FAM111A (FAM111 trypsin like peptidase A) in Sus scrofa

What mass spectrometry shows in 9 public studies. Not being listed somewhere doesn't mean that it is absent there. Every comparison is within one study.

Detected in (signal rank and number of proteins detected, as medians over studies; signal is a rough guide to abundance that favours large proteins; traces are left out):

  airway leukocytes  #750 of 2400 (1 study)
  endometrium  #1300 of 5100 (1 study)
  lung  #1300 of 4600 (1 study)
  pancreatic ductal organoids  #1800 of 8300 (1 study)
  lung lower lobe  #1300 of 3200 (1 study)
  lung upper lobe  #1200 of 2900 (1 study)
  lung  #2100 of 6100 (1 study)
  peripheral blood mononuclear cells  #1800 of 2800 (1 study)
  distal colon  #2200 of 3200 (1 study)

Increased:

  Duchenne muscular dystrophy model (DMD exon 52 deletion) vs wild type, in skeletal muscle (tibialis cranialis) of 3.5-month-old pigs: quantified only in DMD (n=3)

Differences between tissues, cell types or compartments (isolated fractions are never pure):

  jejunum vs proximal colon, in gastrointestinal mucus of adult pig: 1.4× lower (n=3)